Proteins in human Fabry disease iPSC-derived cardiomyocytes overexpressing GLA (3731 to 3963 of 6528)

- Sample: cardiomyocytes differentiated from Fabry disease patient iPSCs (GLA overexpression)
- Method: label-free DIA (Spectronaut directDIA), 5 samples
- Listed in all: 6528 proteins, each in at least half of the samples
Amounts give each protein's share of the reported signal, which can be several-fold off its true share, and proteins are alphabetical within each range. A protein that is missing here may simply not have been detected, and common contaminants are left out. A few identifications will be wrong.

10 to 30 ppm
Symbol,Name
ACSF3,"Malonate--CoA ligase ACSF3, mitochondrial"
AKT1S1,Proline-rich AKT1 substrate 1
ALDH8A1,2-aminomuconic semialdehyde dehydrogenase
AMDHD2,N-acetylglucosamine-6-phosphate deacetylase
ANAPC13,Anaphase-promoting complex subunit 13
ANAPC4,Anaphase-promoting complex subunit 4
ANAPC7,Anaphase-promoting complex subunit 7
ANKLE2,Ankyrin repeat and LEM domain-containing protein 2
APAF1,Apoptotic protease-activating factor 1
APLP2,Amyloid beta precursor like protein 2
ARHGAP35,Rho GTPase-activating protein 35
ARHGDIB,Rho GDP-dissociation inhibitor 2
ARL8B,ADP-ribosylation factor-like protein 8B
ASPSCR1,Tether containing UBX domain for GLUT4
ATAD3B,ATPase family AAA domain-containing protein 3B
ATE1,Arginyl-tRNA--protein transferase 1
ATG16L1,Autophagy-related protein 16-1
ATPAF2,ATP synthase mitochondrial F1 complex assembly factor 2
ATRX,Transcriptional regulator ATRX
AVEN,Cell death regulator Aven
BDH1,"D-beta-hydroxybutyrate dehydrogenase, mitochondrial"
BIN3,Bridging integrator 3
BLOC1S1,Biogenesis of lysosome-related organelles complex 1 subunit 1
BNIP2,BCL2/adenovirus E1B 19 kDa protein-interacting protein 2
BRD9,Bromodomain-containing protein 9
C1orf50,Uncharacterized protein C1orf50
CACHD1,VWFA and cache domain-containing protein 1
CACNB2,Voltage-dependent L-type calcium channel subunit beta-2
CARD19,Caspase recruitment domain-containing protein 19
CASKIN2,Caskin-2
CBL,E3 ubiquitin-protein ligase CBL
CCDC8,Coiled-coil domain-containing protein 8
CELF2,"Isoform of O95319, CUGBP Elav-like family member 2"
CERCAM,Inactive glycosyltransferase 25 family member 3
CHMP6,Charged multivesicular body protein 6
CLIP2,CAP-Gly domain-containing linker protein 2
CNBP,CCHC-type zinc finger nucleic acid binding protein
COIL,Coilin
COMMD10,COMM domain-containing protein 10
CORO2B,Coronin-2B
CRADD,Death domain-containing protein CRADD
CSTF2T,Cleavage stimulation factor subunit 2 tau variant
CTBS,Di-N-acetylchitobiase
CTCF,Transcriptional repressor CTCF
CTNND2,Catenin delta-2
DAPK1,Death-associated protein kinase 1
DCTN6,Dynactin subunit 6
DCUN1D3,DCN1-like protein 3
DDX27,Probable ATP-dependent RNA helicase DDX27
DGLUCY,"D-glutamate cyclase, mitochondrial"
DHX38,Pre-mRNA-splicing factor ATP-dependent RNA helicase PRP16
DNAJB4,DnaJ homolog subfamily B member 4
DNMT3A,DNA (cytosine-5)-methyltransferase 3A
DPAGT1,UDP-N-acetylglucosamine--dolichyl-phosphate N-acetylglucosaminephosphotransferase
DXO,Decapping and exoribonuclease protein
EDEM3,ER degradation-enhancing alpha-mannosidase-like protein 3
EFEMP2,EGF-containing fibulin-like extracellular matrix protein 2
ELOVL5,Very long chain fatty acid elongase 5
ELP6,Elongator complex protein 6
EPS8,Epidermal growth factor receptor kinase substrate 8
ERBIN,Erbin
EVI5L,EVI5-like protein
EXOC1,Exocyst complex component 1
FHIP2A,FHF complex subunit HOOK interacting protein 2A
FHIP2B,FHF complex subunit HOOK-interacting protein 2B
FKBP5,Peptidyl-prolyl cis-trans isomerase FKBP5
GCA,Grancalcin
GDE1,Glycerophosphodiester phosphodiesterase 1
GEMIN5,Gem-associated protein 5
GIT1,ARF GTPase-activating protein GIT1
GNE,Bifunctional UDP-N-acetylglucosamine 2-epimerase/N-acetylmannosamine kinase
GNPNAT1,Glucosamine 6-phosphate N-acetyltransferase
GSK3A,Glycogen synthase kinase-3 alpha
GTF2E1,General transcription factor IIE subunit 1
GTF3C1,General transcription factor 3C polypeptide 1
GTF3C4,General transcription factor 3C polypeptide 4
HCN4,Potassium/sodium hyperpolarization-activated cyclic nucleotide-gated channel 4
HDAC1,Histone deacetylase 1
HEATR3,HEAT repeat-containing protein 3
HINT3,Adenosine 5'-monophosphoramidase HINT3
HSPA4L,Heat shock 70 kDa protein 4L
IFIT5,Interferon-induced protein with tetratricopeptide repeats 5
IL18R1,Interleukin-18 receptor 1
IMP4,U3 small nucleolar ribonucleoprotein protein IMP4
IMPDH1,Inosine-5'-monophosphate dehydrogenase 1
INTS1,Integrator complex subunit 1
IRF3,Interferon regulatory factor 3
ITPRID2,Protein ITPRID2
KDM1A,Lysine-specific histone demethylase 1A
KIF1B,"Isoform of O60333, Kinesin family member 1Bbeta isoform II"
KRAS,GTPase KRas
KRR1,KRR1 small subunit processome component homolog
L2HGDH,"L-2-hydroxyglutarate dehydrogenase, mitochondrial"
LAD1,Ladinin-1
LAMTOR5,Ragulator complex protein LAMTOR5
LLGL2,LLGL scribble cell polarity complex component 2
LRRC41,Leucine-rich repeat-containing protein 41
LRSAM1,E3 ubiquitin-protein ligase LRSAM1
LSG1,Large subunit GTPase 1 homolog
LSM2,U6 snRNA-associated Sm-like protein LSm2
LSR,Lipolysis-stimulated lipoprotein receptor
MED6,Mediator of RNA polymerase II transcription subunit 6
METTL3,N(6)-adenosine-methyltransferase catalytic subunit METTL3
MICOS13,MICOS complex subunit MIC13
MICU1,"Calcium uptake protein 1, mitochondrial"
MOB2,MOB kinase activator 2
MORF4L1,Mortality factor 4-like protein 1
MRPS18B,Small ribosomal subunit protein mS40
MRPS21,Small ribosomal subunit protein bS21m
MTARC2,Mitochondrial amidoxime reducing component 2
MVB12A,Multivesicular body subunit 12A
MYOM2,Myomesin-2
NAA30,N-alpha-acetyltransferase 30
NAA40,N-alpha-acetyltransferase 40
NADK2,"NAD kinase 2, mitochondrial"
NCDN,Neurochondrin
NCK2,Cytoplasmic protein NCK2
NDUFS6,"NADH dehydrogenase [ubiquinone] iron-sulfur protein 6, mitochondrial"
NFKB1,Nuclear factor NF-kappa-B p105 subunit
NISCH,Nischarin
NUDT1,Oxidized purine nucleoside triphosphate hydrolase
OGFOD1,Prolyl 3-hydroxylase OGFOD1
OSBPL2,Oxysterol-binding protein-related protein 2
PAIP2,Polyadenylate-binding protein-interacting protein 2
PAPOLA,Poly(A) polymerase alpha
PBLD,Phenazine biosynthesis-like domain-containing protein
PBX1,Pre-B-cell leukemia transcription factor 1
PDF,"Peptide deformylase, mitochondrial"
PET117,"Protein PET117 homolog, mitochondrial"
PGPEP1,Pyroglutamyl-peptidase 1
PHACTR4,Phosphatase and actin regulator 4
PHF14,PHD finger protein 14
PHF8,Histone lysine demethylase PHF8
PHKG2,"Phosphorylase b kinase gamma catalytic chain, liver/testis isoform"
PNKD,Probable thioesterase PNKD
PNO1,RNA-binding protein PNO1
POLD1,DNA polymerase delta catalytic subunit
PPIL3,Peptidyl-prolyl cis-trans isomerase-like 3
PPP1R12B,Protein phosphatase 1 regulatory subunit 12B
PPP4R3A,Serine/threonine-protein phosphatase 4 regulatory subunit 3A
PRKCA,Protein kinase C alpha type
PROS1,Vitamin K-dependent protein S
PRXL2B,"Isoform of Q8TBF2, Prostamide/prostaglandin F synthase"
PSME4,Proteasome activator complex subunit 4
PTDSS1,Phosphatidylserine synthase 1
PTP4A2,Protein tyrosine phosphatase type IVA 2
PTPMT1,Phosphatidylglycerophosphatase and protein-tyrosine phosphatase 1
PTPN9,Tyrosine-protein phosphatase non-receptor type 9
PUS1,Pseudouridylate synthase 1 homolog
PYCR2,Pyrroline-5-carboxylate reductase 2
QTRT1,Queuine tRNA-ribosyltransferase catalytic subunit 1
RAB12,Ras-related protein Rab-12
RAB4A,Ras-related protein Rab-4A
RABAC1,Prenylated Rab acceptor protein 1
RBBP5,Retinoblastoma-binding protein 5
RBCK1,RanBP-type and C3HC4-type zinc finger-containing protein 1
RETSAT,"All-trans-retinol 13,14-reductase"
RFC3,Replication factor C subunit 3
RILP,Rab-interacting lysosomal protein
RNF14,E3 ubiquitin-protein ligase RNF14
RNPS1,RNA-binding protein with serine-rich domain 1
ROBO1,Roundabout homolog 1
ROCK1,Rho-associated protein kinase 1
RPAP1,RNA polymerase II-associated protein 1
SC5D,Lathosterol oxidase
SCAF11,Protein SCAF11
SCO2,"Protein SCO2 homolog, mitochondrial"
SELENOS,Selenoprotein S
SETD7,Histone-lysine N-methyltransferase SETD7
SFN,14-3-3 protein sigma
SFT2D3,Vesicle transport protein SFT2C
SFXN4,Sideroflexin-4
SHPK,Sedoheptulokinase
SIAE,Sialate O-acetylesterase
SIN3A,Paired amphipathic helix protein Sin3a
SLC27A4,Long-chain fatty acid transport protein 4
SLC30A7,Zinc transporter 7
SLC35B1,Solute carrier family 35 member B1
SLC4A1AP,Kanadaptin
SMAD2,Mothers against decapentaplegic homolog 2
SMAP2,Stromal membrane-associated protein 2
SMARCB1,SWI/SNF-related matrix-associated actin-dependent regulator of chromatin subfamily B member 1
SMG9,Nonsense-mediated mRNA decay factor SMG9
SMIM12,Small integral membrane protein 12
SPG7,Mitochondrial inner membrane m-AAA protease component paraplegin
SPTBN2,"Spectrin beta chain, non-erythrocytic 2"
SRXN1,Sulfiredoxin-1
STAU2,Double-stranded RNA-binding protein Staufen homolog 2
STK10,Serine/threonine-protein kinase 10
STXBP3,Syntaxin-binding protein 3
SUPT5H,Transcription elongation factor SPT5
SUPT6H,Transcription elongation factor SPT6
SYNPO2,Synaptopodin-2
TCF25,Ribosome quality control complex subunit TCF25
TEX264,Testis-expressed protein 264
TFCP2,Alpha-globin transcription factor CP2
THG1L,Probable tRNA(His) guanylyltransferase
TIMM17B,Mitochondrial import inner membrane translocase subunit Tim17-B
TIMP3,Metalloproteinase inhibitor 3
TLCD4,TLC domain-containing protein 4
TMEM120A,Transmembrane protein 120A
TMEM141,Transmembrane protein 141
TPK1,Thiamine pyrophosphokinase 1
TRIM5,Tripartite motif-containing protein 5
TRIM72,Tripartite motif-containing protein 72
TRIP11,Thyroid receptor-interacting protein 11
TRIP12,E3 ubiquitin-protein ligase TRIP12
TSPO,Translocator protein
TUBGCP2,Gamma-tubulin complex component 2
UBE2F,NEDD8-conjugating enzyme UBE2F
UBQLN4,Ubiquilin-4
UPRT,Uracil phosphoribosyltransferase homolog
UQCC2,Ubiquinol-cytochrome c reductase complex assembly factor 2
URB1,Nucleolar pre-ribosomal-associated protein 1
USP11,Ubiquitin carboxyl-terminal hydrolase 11
USP28,Ubiquitin carboxyl-terminal hydrolase 28
USP4,Ubiquitin carboxyl-terminal hydrolase 4
USP47,Ubiquitin carboxyl-terminal hydrolase 47
VLDLR,Very low-density lipoprotein receptor
VMA22,Vacuolar ATPase assembly protein VMA22
VPS16,Vacuolar protein sorting-associated protein 16 homolog
VPS33A,Vacuolar protein sorting-associated protein 33A
VPS52,Vacuolar protein sorting-associated protein 52 homolog
VPS8,Vacuolar protein sorting-associated protein 8 homolog
WDFY1,WD repeat and FYVE domain-containing protein 1
WDR26,WD repeat-containing protein 26
WIPI2,WD repeat domain phosphoinositide-interacting protein 2
XRCC1,DNA repair protein XRCC1
YRDC,Threonylcarbamoyl-AMP synthase
ZC3HC1,Zinc finger C3HC-type protein 1
ZFR,Zinc finger RNA-binding protein
ZFYVE16,Zinc finger FYVE domain-containing protein 16
ZW10,Centromere/kinetochore protein zw10 homolog